# GLYMA_12G010300 – Sec16 Sec23-binding domain-containing protein, Glycine max

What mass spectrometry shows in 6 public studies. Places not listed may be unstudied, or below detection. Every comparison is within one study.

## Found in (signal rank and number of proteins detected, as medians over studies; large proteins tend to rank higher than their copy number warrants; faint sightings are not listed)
* seed: #300 of 3500 (1 study)
* radicle: #450 of 3100 (1 study)
* leaf: #910 of 4500 (2 studies, 550 to 1300)
* alternative protein food: #1100 of 4300 (1 study)
* root: #2300 of 5500 (1 study)